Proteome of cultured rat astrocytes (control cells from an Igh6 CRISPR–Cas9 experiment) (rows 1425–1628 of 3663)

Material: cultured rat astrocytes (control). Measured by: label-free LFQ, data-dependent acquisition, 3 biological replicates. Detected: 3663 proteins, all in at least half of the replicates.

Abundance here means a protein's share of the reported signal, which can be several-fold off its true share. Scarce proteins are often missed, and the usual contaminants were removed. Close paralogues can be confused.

Pinin (Pnn) [D3ZAY8]: 78 ppm; CD2-associated protein (Cd2ap) [F1LRS8]: 78 ppm; 7-dehydrocholesterol reductase (Dhcr7) [Q9Z2Z8]: 78 ppm; Actin-related protein 10 (Actr10) [Q5M9F7]: 78 ppm; Glycogen synthase kinase-3 beta (Gsk3b) [P18266]: 78 ppm; Rho GTPase activating protein 1 (Arhgap1) [D4A6C5]: 78 ppm; Pre-rRNA-processing protein TSR1 homolog (Tsr1) [D3ZEM8]: 78 ppm; DnaJ (Hsp40) homolog, subfamily B, member 1 (Predicted), isoform CRA_b (Dnajb1) [B0K030]: 77 ppm; Tax1-binding protein 3 (Tax1bp3) [A0A1W2Q5Z6]: 77 ppm; PRA1 family protein 3 (Arl6ip5) [Q9ES40]: 77 ppm; Ubiquitin-fold modifier 1 (Ufm1) [Q5BJP3]: 77 ppm; Nucleoporin 160 (Nup160) [D3ZBL6]: 77 ppm; Replication factor C subunit 3 (Rfc3) [Q5M830]: 77 ppm; Nucleoplasmin-3 (Npm3) [D3ZYK9]: 77 ppm; Protein diaphanous homolog 3 (Diaph3) [F1LVW7]: 77 ppm; Srrt [M0R7E6]: 77 ppm; Peroxisomal acyl-coenzyme A oxidase 1 (Acox1) [P07872]: 76 ppm; Serine/threonine-protein phosphatase PGAM5, mitochondrial (Pgam5) [Q562B5]: 76 ppm; Cytochrome c oxidase subunit 6A1, mitochondrial (Cox6a1) [P10818]: 76 ppm; Casein kinase II subunit alpha (Csnk2a2) [B4F7A9]: 76 ppm; Fatty acid CoA ligase Acsl3 (Acsl3) [Q63151]: 76 ppm; Rbm25l1 [D3Z8R4]: 76 ppm; Kinesin-like protein (Kif11) [F1MAB8]: 76 ppm; ATP-dependent 6-phosphofructokinase, platelet type (Pfkp) [P47860]: 76 ppm; Dynactin subunit 4 (Dctn4) [Q9QUR2]: 76 ppm; Replication factor C subunit 4 (Rfc4) [B4F778]: 76 ppm; Tubulin-specific chaperone D (Tbcd) [F1M1D5]: 76 ppm.
Inhibitor of nuclear factor kappa-B kinase-interacting protein (Ikbip) [Q5EAJ6]: 76 ppm; Growth factor receptor-bound protein 2 (Grb2) [P62994]: 75 ppm; 3-ketoacyl-CoA thiolase A, peroxisomal (Acaa1a/Acaa1b) [P21775]: 75 ppm; EF-hand domain-containing protein D2 (Efhd2) [Q4FZY0]: 75 ppm; Peripherin (Prph) [P21807]: 75 ppm; Ubiquitin-like modifier-activating enzyme 6 (Uba6) [D4A8H3]: 75 ppm; Glycerol-3-phosphate phosphatase (Pgp) [D3ZDK7]: 75 ppm; Engulfment and cell motility 2 (Elmo2) [G3V982]: 75 ppm; U1 small nuclear ribonucleoprotein C (Snrpc) [D3ZCL3]: 75 ppm; Guanine nucleotide-binding protein subunit gamma (Gng10) [Q3KRE3]: 75 ppm; RNA binding motif, single stranded interacting protein 2 (Rbms2) [Q4QR81]: 75 ppm; Sideroflexin-1 (Sfxn1) [Q63965]: 75 ppm; Glucosylceramidase (Gba) [B2RYC9]: 75 ppm; Nucleoporin NUP35 (Nup35) [Q68FY1]: 75 ppm; Ribosome biogenesis protein BOP1 (Bop1) [Q562C2]: 75 ppm; Fatty acid desaturase 3 (Fads3) [Q8K1P9]: 75 ppm; NADH dehydrogenase [ubiquinone] 1 alpha subcomplex subunit 10, mitochondrial (Ndufa10) [Q561S0]: 75 ppm; Protein flightless-1 homolog (Flii) [Q5RKI5]: 75 ppm; Receptor expression-enhancing protein 5 (Reep5) [B2RZ37]: 75 ppm; Fibronectin type III domain containing 3B (Fndc3b) [D4A0W7]: 74 ppm; Protein O-GlcNAcase (Oga) [Q8VIJ5]: 74 ppm; NmrA-like family domain-containing protein 1 (Nmral1) [P86172]: 74 ppm; DDB1- and CUL4-associated factor 8 (Dcaf8) [Q5U2M6]: 74 ppm; 3-mercaptopyruvate sulfurtransferase (Mpst) [P97532]: 74 ppm; Activated RNA polymerase II transcriptional coactivator p15 (Sub1) [Q63396]: 74 ppm; CDGSH iron-sulfur domain-containing protein 1 (Cisd1) [B0K020]: 74 ppm; Pyruvate carboxylase, mitochondrial (Pc) [P52873]: 74 ppm.
KN motif and ankyrin repeat domain-containing protein 2 (Kank2) [D3ZD05]: 74 ppm; Anillin (Anlnl1) [M0R9N8]: 74 ppm; dCTP pyrophosphatase 1 (Dctpp1) [Q91VC0]: 74 ppm; Isoleucine--tRNA ligase, mitochondrial (Iars2) [A0A0G2K261]: 74 ppm; Small nuclear ribonucleoprotein F (Snrpf) [D4AAT4]: 74 ppm; Large ribosomal subunit protein eL28 (Rpl28) [P17702]: 74 ppm; Thyroid hormone receptor interactor 6 (Trip6) [B1WC42]: 73 ppm; Leucine zipper protein 1 (Luzp1) [Q9ESV1]: 73 ppm; Canopy 4 homolog (Zebrafish) (Cnpy4) [B1WC84]: 73 ppm; 5'-nucleotidase domain-containing protein 2 (Nt5dc2) [Q6Q0N3]: 73 ppm; Cullin-4B (Cul4b) [D3ZK73]: 73 ppm; Calpastatin (Cast) [P27321]: 73 ppm; Small nuclear ribonucleoprotein G (Snrpg) [B5DEP7]: 73 ppm; Amine oxidase [flavin-containing] A (Maoa) [P21396]: 73 ppm; Ubiquitin-like protein 4A (Ubl4a) [B2GV38]: 73 ppm; E3 ubiquitin-protein ligase RING2 (Rnf2) [Q4KLY4]: 73 ppm; NADH dehydrogenase [ubiquinone] flavoprotein 2, mitochondrial (Ndufv2) [P19234]: 73 ppm; Protein transport protein Sec61 subunit alpha isoform 1 (Sec61a1) [P61621]: 73 ppm; Cytoplasmic dynein 1 light intermediate chain 2 (Dync1li2) [Q62698]: 73 ppm; Nucleolysin TIAR (Tial1) [Q5BJN3]: 72 ppm; Protein YIF1B (Yif1b) [Q6PEC3]: 72 ppm; Palmitoyl-protein thioesterase 1 (Ppt1) [P45479]: 72 ppm; ATP-dependent clpX-like chaperone, mitochondrial (Clpx) [Q5U2U0]: 72 ppm; NADH dehydrogenase [ubiquinone] 1 beta subcomplex subunit 10 (Ndufb10) [D4A0T0]: 72 ppm; Cytosolic purine 5'-nucleotidase (Nt5c2) [D3ZMY7]: 72 ppm; Succinate dehydrogenase cytochrome b560 subunit, mitochondrial (Sdhc) [Q641Z9]: 72 ppm; PAT complex subunit CCDC47 (Ccdc47) [Q5U2X6]: 71 ppm.
ATP-dependent RNA helicase DDX39A (Ddx39a) [Q5U216]: 71 ppm; small monomeric GTPase (Rab5b) [A1L1J8]: 71 ppm; Large ribosomal subunit protein eL33 (Rpl35a) [P04646]: 71 ppm; NADH dehydrogenase [ubiquinone] 1 alpha subcomplex subunit 8 (Ndufa8) [A0A0G2JVL6]: 71 ppm; Microtubule-associated protein 1A (Map1a) [P34926]: 71 ppm; Elongation factor G, mitochondrial (Gfm1) [Q07803]: 71 ppm; Transcription factor p65 (Rela) [Q7TQN4]: 71 ppm; Signal recognition particle subunit SRP54 (Srp54) [Q6AYB5]: 71 ppm; Replication protein A3 (Rpa3) [D4A845]: 71 ppm; Nuclear factor 1 (Nfix) [F2Z3R4]: 71 ppm; Ribonuclease P/MRP subunit p30 (Rpp30) [D3ZU51]: 71 ppm; Dolichyl-diphosphooligosaccharide--protein glycosyltransferase subunit STT3B (Stt3b) [B2RYD7]: 71 ppm; Family with sequence similarity 114, member A2 (Fam114a2) [D3ZC89]: 71 ppm; Steryl-sulfatase (Arsl) [Q32KK0]: 71 ppm; Amino acid transporter (Slc1a4) [A0A0F7R5I4]: 71 ppm; m7GpppX diphosphatase (Dcps) [Q8K4F7]: 71 ppm; Ptrh2 [Q5XI86]: 70 ppm; Nuclear pore complex protein Nup54 (Nup54) [P70582]: 70 ppm; Platelet-activating factor acetylhydrolase IB subunit alpha1 (Pafah1b3) [O35263]: 70 ppm; FA complementation group I (Fanci) [D3Z840]: 70 ppm; Xanthine dehydrogenase/oxidase (Xdh) [P22985]: 70 ppm; cyclin-dependent kinase (Cdk6) [F1MA87]: 70 ppm; Acetoacetyl-CoA synthetase (Aacs) [Q9JMI1]: 70 ppm; Protein kinase C and casein kinase substrate in neurons 2 protein (Pacsin2) [Q9QY17]: 70 ppm; Golgin A3 (Golga3) [D3ZLD5]: 70 ppm; Transcription elongation regulator 1 (Tcerg1) [D3ZTL0]: 70 ppm; Medium-chain acyl-CoA ligase ACSF2, mitochondrial (Acsf2) [Q499N5]: 70 ppm.
DNA-directed RNA polymerase (Polr2a) [D4A5A6]: 70 ppm; Methylmalonate-semialdehyde/malonate-semialdehyde dehydrogenase [acylating], mitochondrial (Aldh6a1) [Q02253]: 70 ppm; Protein phosphatase methylesterase 1 (Ppme1) [Q4FZT2]: 69 ppm; EPM2A interacting protein 1 (Epm2aip1) [F1M471]: 69 ppm; Family with sequence similarity 50, member A (Fam50a) [G3V9M8]: 69 ppm; Phosphoribosyl pyrophosphate synthase-associated protein 2 (Prpsap2) [O08618]: 69 ppm; Protein IMPACT (Impact) [Q5GFD9]: 69 ppm; RNA-binding protein with serine-rich domain 1 (Rnps1) [Q6AYK1]: 69 ppm; HEAT repeat-containing protein 1 (Heatr1) [D3ZL86]: 69 ppm; Coiled-coil domain containing 6 (Ccdc6) [D4AEK9]: 69 ppm; Erlin-2 (Erlin2) [B5DEH2]: 69 ppm; Integrin alpha-1 (Itga1) [P18614]: 69 ppm; Treacle ribosome biogenesis factor 1 (Tcof1) [D4A206]: 69 ppm; Cell division cycle and apoptosis regulator protein 1 (Ccar1) [D4A2P1]: 69 ppm; Ribosomal protein S6 kinase (Rps6ka3) [D3Z8E0]: 68 ppm; Luc7l [G3V9R0]: 68 ppm; deoxyribose-phosphate aldolase (Dera) [F1M1H0]: 68 ppm; Cytoplasmic linker associated protein 1 (Clasp1) [F1LNR1]: 68 ppm; Glycogen debranching enzyme (Agl) [D4AEH9]: 68 ppm; Peptidyl-prolyl cis-trans isomerase (Ppih) [D4A5R0]: 68 ppm; Peptidyl-prolyl cis-trans isomerase (Ppic) [Q6AYQ9]: 68 ppm; Testin (Tes) [Q2LAP6]: 68 ppm; Ubiquitin carboxyl-terminal hydrolase 15 (Usp15) [Q9R085]: 68 ppm; Cytosolic acyl coenzyme A thioester hydrolase (Acot7) [Q64559]: 68 ppm; DnaJ homolog subfamily C member 8 (Dnajc8) [Q642C0]: 68 ppm; ADP-ribosylation factor-like protein 1 (Arl1) [P61212]: 67 ppm; Cell division control protein 42 homolog (Cdc42) [Q8CFN2]: 67 ppm.
Mortality factor 4-like protein 1 (Morf4l1) [Q6AYU1]: 67 ppm; Syntaxin-7 (Stx7) [O70257]: 67 ppm; Sterol O-acyltransferase 1 (Soat1) [O70536]: 67 ppm; Rap1 GTPase-GDP dissociation stimulator 1 (Rap1gds1) [A0A0G2K1D2]: 67 ppm; Serine/arginine repetitive matrix protein 1 (Srrm1) [B2RYB3]: 67 ppm; Tetraspanin (Tspan6) [B0BN20]: 67 ppm; Arf-GAP domain and FG repeat-containing protein 1 (Agfg1) [Q4KLH5]: 67 ppm; Parp3 [Q5U2U3]: 67 ppm; DnaJ homolog subfamily C member 9 (Dnajc9) [A8QIC3]: 67 ppm; COP9 signalosome complex subunit 8 (Cops8) [Q6P4Z9]: 67 ppm; Prefoldin subunit 6 (Pfdn6) [Q6MGC4]: 67 ppm; E3 UFM1-protein ligase 1 (Ufl1) [B2GV24]: 66 ppm; CXXC motif containing zinc binding protein (Czib) [Q498R7]: 66 ppm; Transcriptional regulator protein Pur-beta (Purb) [Q68A21]: 66 ppm; Lysosome membrane protein 2 (Scarb2) [P27615]: 66 ppm; Cullin-3 (Cul3) [B5DF89]: 66 ppm; Outer mitochondrial transmembrane helix translocase (Atad1) [Q505J9]: 66 ppm; Phosphoribosyl pyrophosphate synthase-associated protein 1 (Prpsap1) [Q63468]: 66 ppm; RNA cytidine acetyltransferase (Nat10) [G3V752]: 66 ppm; Reticulocalbin-2 (Rcn2) [Q62703]: 66 ppm; Alkyldihydroxyacetonephosphate synthase, peroxisomal (Agps) [Q9EQR2]: 66 ppm; Cleavage stimulation factor subunit 1 (Cstf1) [Q5BJQ6]: 66 ppm; Proteasome subunit beta type-9 (Psmb9) [P28077]: 66 ppm; Apoptosis regulator BAX (Bax) [Q63690]: 66 ppm; Protein deacetylase HDAC6 (Hdac6) [D3ZVD8]: 66 ppm; Cell surface glycoprotein MUC18 (Mcam) [Q9EPF2]: 66 ppm; Ubiquitin carboxyl-terminal hydrolase (Usp47) [A0A0G2JUX4]: 65 ppm.
C-terminal-binding protein 1 (Ctbp1) [Q9Z2F5]: 65 ppm; BOS complex subunit NCLN (Ncln) [Q5XIA1]: 65 ppm; Actin filament-associated protein 1 (Afap1) [Q8VH46]: 65 ppm; Nicastrin (Ncstn) [Q8CGU6]: 65 ppm; Protein MON2 homolog (Mon2) [D3ZCG3]: 65 ppm; Beta-centractin (Actr1b) [B2RYJ7]: 65 ppm; AP-3 complex subunit mu-1 (Ap3m1) [P53676]: 65 ppm; Mitochondrial import receptor subunit TOM22 homolog (Tomm22) [Q75Q41]: 65 ppm; Serpinb6 [Q6P9U0]: 65 ppm; Oxygen-dependent coproporphyrinogen-III oxidase, mitochondrial (Cpox) [Q3B7D0]: 65 ppm; Saccharopine dehydrogenase-like oxidoreductase (Sccpdh) [Q6AY30]: 64 ppm; Coiled-coil domain-containing protein 22 (Ccdc22) [P86182]: 64 ppm; Glutamate--cysteine ligase catalytic subunit (Gclc) [P19468]: 64 ppm; Ankycorbin (Rai14) [Q5U312]: 64 ppm; Breast cancer anti-estrogen resistance protein 1 (Bcar1) [Q63767]: 64 ppm; Collagen type IV alpha 1 chain (Col4a1) [F1MA59]: 64 ppm; Ube2m [D3ZNQ6]: 64 ppm; Microtubule-associated protein 1S (Map1s) [P0C5W1]: 64 ppm; Very-long-chain enoyl-CoA reductase (Tecr) [Q64232]: 64 ppm; Ubiquitin carboxyl-terminal hydrolase 39 (Usp39) [B2GV41]: 64 ppm; Calponin-1 (Cnn1) [Q08290]: 63 ppm; Hepatoma-derived growth factor-related protein 2 (Hdgfl2) [Q925G1]: 63 ppm; Eukaryotic initiation factor 4A-II (Eif4a2) [Q5RKI1]: 63 ppm; Casein kinase I isoform alpha (Csnk1a1) [P97633]: 63 ppm; Palmitoyltransferase (Zdhhc21) [Q2TGI9]: 63 ppm; Pachytene checkpoint protein 2 homolog (Trip13) [Q5XHZ9]: 63 ppm; WASH complex subunit 5 (Washc5) [F1M1B3]: 63 ppm.
Proteasome subunit beta type-10 (Psmb10) [Q4KM35]: 63 ppm; COP9 signalosome complex subunit 5 (Cops5) [Q4KM69]: 63 ppm; DNA polymerase epsilon subunit 3 (Pole3) [Q642A5]: 63 ppm; ATP-dependent zinc metalloprotease YME1L1 (Yme1l1) [Q925S8]: 62 ppm; Chromatin assembly factor 1 subunit A (Chaf1a) [M0R3S3]: 62 ppm; Zinc phosphodiesterase ELAC protein 2 (Elac2) [Q8CGS5]: 62 ppm; Poly(A) binding protein interacting protein 1 (Paip1) [D3ZZF8]: 62 ppm; Serine hydroxymethyltransferase (Shmt1) [Q6TXG7]: 62 ppm; Translation initiation factor eIF2B subunit epsilon (Eif2b5) [Q64350]: 62 ppm; Pescadillo homolog (Pes1) [Q3B8N8]: 62 ppm; Heat shock protein beta-8 (Hspb8) [Q9EPX0]: 62 ppm; SEC24 homolog B, COPII coat complex component (Sec24b) [D3ZW15]: 62 ppm; Lipase maturation factor 2 (Lmf2) [A1L1J9]: 62 ppm; Zyg-11 family member B, cell cycle regulator (Zyg11b) [F1M8P2]: 62 ppm; YTH domain-containing family protein (Ythdf2) [B2GUU1]: 61 ppm.